== acs-10, Fatty Acid CoA Synthetase family in Caenorhabditis elegans ==

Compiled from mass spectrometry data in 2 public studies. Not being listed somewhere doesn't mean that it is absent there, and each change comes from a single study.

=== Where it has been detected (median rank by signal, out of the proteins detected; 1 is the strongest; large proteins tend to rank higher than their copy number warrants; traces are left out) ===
- young adult: #1500 of 5400 (1 study)

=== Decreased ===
- day 6 vs day 0, wild type — insoluble protein aggregates from Caenorhabditis elegans — quantified only in wt D0 (n=3)
- cisplatin (300 ug/ml, 6 h) vs untreated — 1-day-old adult Caenorhabditis elegans wild-type worms — 1.8x (n=4)
- cisplatin (300 ug/ml, 6 h) vs untreated, in sek-1 mutants — 1-day-old adult Caenorhabditis elegans sek-1 mutant worms — 1.4x (n=4)